== RGS16 Regulator of G-protein signaling 16, Homo sapiens [O15492] ==

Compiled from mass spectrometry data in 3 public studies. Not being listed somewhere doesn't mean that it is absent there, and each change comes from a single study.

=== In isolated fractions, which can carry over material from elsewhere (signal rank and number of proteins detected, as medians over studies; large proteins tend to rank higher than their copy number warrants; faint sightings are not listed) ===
- SK-N-AS cells, plasma membrane | #550 of 4400 (1 study)

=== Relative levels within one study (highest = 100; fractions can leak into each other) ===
- MN-60 cells 100, NALM-6 cells 56, TANOUE cells 35, COG-LL-356h cells 26, down to MOLT-4 cells 5

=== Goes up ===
- H9 human embryonic stem cells differentiating into induced neurons by NGN2 induction; day 1 vs day 0 of neuronal differentiation: 3.3-fold (n=2)
- H9 human embryonic stem cells differentiating into induced neurons by NGN2 induction; day 2 vs day 0 of neuronal differentiation: 2.2-fold (n=2)
- H9 human embryonic stem cells differentiating into induced neurons by NGN2 induction; day 4 vs day 0 of neuronal differentiation: 2-fold (n=2)
- H9 human embryonic stem cells differentiating into induced neurons by NGN2 induction; day 6 vs day 0 of neuronal differentiation: 1.9-fold (n=2); this study has 2 more such comparisons